# csq-1, Calsequestrin in Caenorhabditis elegans

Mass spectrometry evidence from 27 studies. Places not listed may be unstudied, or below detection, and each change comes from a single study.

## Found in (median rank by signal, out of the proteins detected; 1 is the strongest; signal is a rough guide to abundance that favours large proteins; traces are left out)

dauer larva [rank 460 of 3100 (1 study)]
whole animal [rank 560 of 4300 (5 studies, 290 to 1100)]
whole organism [rank 590 of 4100 (6 studies, 420 to 1700)]
young adult [rank 650 of 3000 (4 studies, 410 to 3000)]
whole body [rank 930 of 4900 (6 studies, 290 to 1400)]
L4 larva [rank 560 of 1700 (1 study)]
whole worm [rank 520 of 1400 (1 study)]
larva [rank 950 of 3300 (1 study)]
adult worm [rank 1000 of 2100 (1 study)]

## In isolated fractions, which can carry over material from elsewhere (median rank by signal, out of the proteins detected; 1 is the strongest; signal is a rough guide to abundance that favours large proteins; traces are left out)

whole animal, polysomes [rank 580 of 2900 (1 study)]
whole-animal lysate, soluble fraction [rank 780 of 4000 (1 study)]
whole animal, insoluble fraction [rank 1100 of 3900 (1 study)]

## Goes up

single whole adult Caenorhabditis elegans worms; adult day 5 vs adult day 1: 2.2× (n=11)
insoluble fraction of lysate from non-synchronized hsp-17 deletion Caenorhabditis elegans heated at 37 °C; added Sip1 vs no added chaperone: 3.6× (n=4)

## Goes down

single whole adult Caenorhabditis elegans worms; adult day 10 vs adult day 5: 2× (n=10)
whole daf-2(e1370) mutant Caenorhabditis elegans larvae; L3 larvae (exiting dauer) vs dauer larvae: 3.5× (n=3)
insoluble protein aggregates from Caenorhabditis elegans; day 6 vs day 0, wild type: 2.3× (n=3)
whole Caenorhabditis elegans worms; ufd-3 mutant vs wild type: 1.7× (n=3)
whole adult C. elegans worms; day 5 vs day 1 of adulthood, wild type: 2.6× (n=4)
whole adult C. elegans worms; day 15 vs day 1 of adulthood, wild type: 2.2× (n=4)

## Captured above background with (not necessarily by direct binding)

immunoprecipitates from wild-type Caenorhabditis elegans at day 5 of adulthood; anti-Lys48-linked polyubiquitin IP vs anti-FLAG control IP: quantified only in K48 polyUb IP (n=3)